# HOXB13 Homeobox protein Hox-B13 in Homo sapiens [Q92826]

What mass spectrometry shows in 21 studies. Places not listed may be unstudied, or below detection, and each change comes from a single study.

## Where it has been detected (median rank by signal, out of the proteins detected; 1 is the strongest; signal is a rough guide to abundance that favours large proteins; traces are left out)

LNCaP cells — no. 2200 of 6300 (5 studies, 1900 to 3700)
VCaP cells — no. 2500 of 6300 (2 studies, 2400 to 2700)
skin tumor — no. 3000 of 6500 (1 study)
prostate tumor orthograft (Homo sapiens with Mus musculus) — no. 2100 of 3100 (1 study)
LNCaP AI cells — no. 3400 of 6700 (1 study)
prostate cancer cells — no. 4100 of 9600 (1 study)
PC-3 cells — no. 3800 of 7200 (6 studies, 1500 to 4200)
22Rv1 cells — no. 3600 of 5200 (1 study)
prostate cancer organoids — no. 4600 of 7100 (1 study)

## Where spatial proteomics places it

nucleus — HEK293 cells

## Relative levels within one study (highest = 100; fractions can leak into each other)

prostate cancer cell lines 100, thyroid cancer cells 3

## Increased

22Rv1 prostate cancer cells vs benign RWPE-1 cells, both in MEM, in human 22Rv1 prostate cancer cells vs human RWPE-1 benign prostate epithelial cells: quantified only in 22Rv1 (n=3)
LNCaP prostate cancer cells vs benign RWPE-1 cells, both in MEM, in human LNCaP prostate cancer cells vs human RWPE-1 benign prostate epithelial cells: quantified only in LNCaP (n=3)
PC3 prostate cancer cells vs benign RWPE-1 cells, both in MEM, in human PC3 prostate cancer cells vs human RWPE-1 benign prostate epithelial cells: quantified only in PC3 (n=3)

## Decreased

long-term zinc treatment vs untreated, in human 22Rv1 prostate cancer cells: 2-fold (n=3)
compound T (48 h) vs DMSO, in human LNCaP cells: 2.9-fold (n=3)
compound T (48 h) vs DMSO, in human PC3 cells: 6.9-fold (n=3)
β-boswellic acid (50 µM, 48 h) vs untreated, in human PC-3 prostate cancer cells: 1.6-fold (n=3)
1 nM R1881 for 14 h vs DMSO, in human VCaP prostate cancer cells after 2 days in hormone-deprived medium: 1.6-fold (n=3)

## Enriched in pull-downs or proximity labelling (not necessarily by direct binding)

ARNTL pull-down vs IgG, enzalutamide-resistant 42D cells, in RIME pull-downs from human 42D enzalutamide-resistant prostate cancer cells: 3.1-fold (n=4)
ARNTL pull-down vs IgG, cells in FBS, in RIME pull-downs from human LNCaP prostate cancer cells: 2.5-fold (n=4)
ARNTL pull-down vs IgG, cells treated with enzalutamide for 48 h, in RIME pull-downs from human LNCaP prostate cancer cells: 3.8-fold (n=4)
FOXA1-BioID vs GFP-BioID, in streptavidin pull-downs of BioID fusions from human LNCaP cells: 3.7-fold (n=3)
SUMO2/3 pull-down vs IgG control pull-down, vehicle-treated, in RIME chromatin pull-downs from human VCaP cells: quantified only in SUMO DMSO vehicle (n=3)
AR pull-down vs normal rabbit serum control pull-down, both with DHT for 2 h, in RIME chromatin pull-downs from human VCaP cells: quantified only in AR DMSO DHT (n=3)